## G3BP2 – G3BP stress granule assembly factor 2, Macaca fascicularis [G7P563]

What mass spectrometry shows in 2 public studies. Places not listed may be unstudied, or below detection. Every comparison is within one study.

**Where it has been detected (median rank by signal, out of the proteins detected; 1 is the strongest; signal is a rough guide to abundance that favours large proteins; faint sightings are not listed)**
  cerebral cortex [rank 1200 of 5300 (1 study)]
  spinal cord [rank 2100 of 5200 (1 study)]

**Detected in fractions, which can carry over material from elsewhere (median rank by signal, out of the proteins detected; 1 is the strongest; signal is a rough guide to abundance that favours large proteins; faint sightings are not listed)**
  cerebral cortex, synaptosomes [rank 770 of 7900 (1 study)]